# Drosophila melanogaster Acbp1 – Acyl-CoA binding protein 1, isoform A

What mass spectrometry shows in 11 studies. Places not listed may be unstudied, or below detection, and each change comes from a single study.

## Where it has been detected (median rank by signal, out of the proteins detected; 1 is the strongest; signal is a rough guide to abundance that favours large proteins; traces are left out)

• embryo; #450 of 1600 (1 study)
• S2 cells (Drosophila melanogaster with Cricket paralysis virus); #480 of 1400 (1 study)
• testis; #1000 of 5700 (1 study)
• S2 cells; #510 of 1400 (1 study)
• midgut; #740 of 2400 (1 study)
• prepupa; #2300 of 6900 (1 study)
• flight muscle; #1400 of 2200 (1 study)
• head; #2200 of 5100 (2 studies, 300 to 4200)

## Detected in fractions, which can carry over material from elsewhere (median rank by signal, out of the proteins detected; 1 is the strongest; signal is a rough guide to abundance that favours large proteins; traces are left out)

• brain, mitochondria; #380 of 2000 (1 study)

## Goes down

• fat body of third instar Drosophila melanogaster larvae | POLγ exonuclease-deficient mtDNA mutator vs tamas wild-type control | 1.6-fold (n=4)
• dissected guts of adult male Drosophila melanogaster | P. entomophila infection (6 h) vs uninfected | 1.7-fold (n=5)
• dissected guts of adult male Drosophila melanogaster | P. entomophila infection (16 h) vs uninfected | 2.1-fold (n=5)
• dissected guts of adult female Drosophila melanogaster | P. entomophila infection (16 h) vs uninfected | 3.6-fold (n=5)
• Drosophila melanogaster prepupae | Lsp2 knockdown vs control | 1.5-fold (n=6)